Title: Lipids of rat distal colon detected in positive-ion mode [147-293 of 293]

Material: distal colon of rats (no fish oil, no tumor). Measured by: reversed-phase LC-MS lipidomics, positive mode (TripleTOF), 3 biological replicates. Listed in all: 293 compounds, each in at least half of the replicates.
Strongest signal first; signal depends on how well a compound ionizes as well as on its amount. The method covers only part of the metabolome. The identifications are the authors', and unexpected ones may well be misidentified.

SM 44:2
LPC 19:0
TG 60:5
LPC 15:0
PE 34:3
PC 41:2
PC 37:2
TG 53:5
LPC 22:4
PC 36:6
DG 38:1
DG 28:2
DG 24:0
LPE 15:0
CE 17:0
SM 39:4
LPC 22:1
DG 35:1
LPC 20:2
PC 35:5
TG 60:6
LPC 22:6
TG 56:9
TG 57:1
DG 38:6
PC 35:0
PC 32:4
TG 53:6
DG 33:1
DG 40:6
TG 58:10
LPE 22:0
PC 37:6
CE 20:1
DG 36:0
TG 56:0
LPE 18:2
PC 44:6
LPE 19:0
LPC 24:1
LPE 20:1
CE 18:1
LPE 22:6
CE 20:4
PC 44:8
DG 39:1
CE 18:2
CE 20:2
DG 36:5
DG 32:5
DG 40:2
PE 32:2
SM 30:1
LPC 22:5
PE 34:4
DG 35:2
DG 40:1
PC 31:2
TG 55:6
SM 35:2
PC 28:1
SM 37:2
LPE 22:1
DG 34:4
LPE 17:0
PE 32:0
LPC P-20:0
TG 55:0
TG 60:8
PE 19:1
LPC 23:0
LPE 24:0
PE P-32:1
LPC 18:3
TG 60:7
DG 42:1
PE 33:1
PC 33:4
DG 40:7
SM 32:2
TG 60:10
TG 55:7
DG 37:2
DG 37:1
SM 33:1
TG 60:9
LPE 20:3
LPC 17:1
LPE 24:1
PC P-42:4
TG 55:8
TG 57:6
DG 42:5
LPC 20:5
CE 20:5
TG 57:7
DG 31:0
DG 33:2
LPC 22:2
DG 33:0
DG 42:2
PE P-32:0
LPC 24:4
DG 42:4
LPE 16:1
CE 22:4
PC 38:9
PC 19:1
LPE 23:0
DG 39:4
LPE 20:2
DG 42:3
PC 38:8
DG 26:2
PE 30:1
TG 60:11
SM 32:0
SM 35:0
DG 42:7
CE 20:3
DG 34:5
DG 34:6
TG 57:8
DG 40:8
DG 38:0
LPE 20:5
DG 38:7
TG 58:11
CE 18:0
CE 16:1
PC P-22:0
PC 44:12
LPC 25:0
TG 58:12
DG 31:1
DG 36:6
LPC 26:0
PC 42:9
PC 36:7
CE 18:3
PC 40:10
LPE 17:1
CE 17:1
DG 30:4
LPE 26:2
CE 22:6
TG 60:13